## VIT_05s0124g00360 (non-specific protein-tyrosine kinase) in Vitis vinifera

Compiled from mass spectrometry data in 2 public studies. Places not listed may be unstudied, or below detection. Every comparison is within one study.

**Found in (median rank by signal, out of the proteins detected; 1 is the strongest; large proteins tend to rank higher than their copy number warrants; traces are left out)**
leaf petiole — rank 640 of 3900 (1 study)
leaf petiole (Vitis vinifera with Grapevine red blotch virus) — rank 660 of 4000 (1 study)
berry mesocarp — rank 550 of 1400 (1 study)
young leaf — rank 1000 of 2400 (1 study)
young leaf (Vitis vinifera with Grapevine red blotch virus) — rank 1100 of 2400 (1 study)
leaf (Vitis vinifera with Grapevine red blotch virus) — rank 1400 of 3000 (1 study)
leaf — rank 1700 of 2900 (1 study)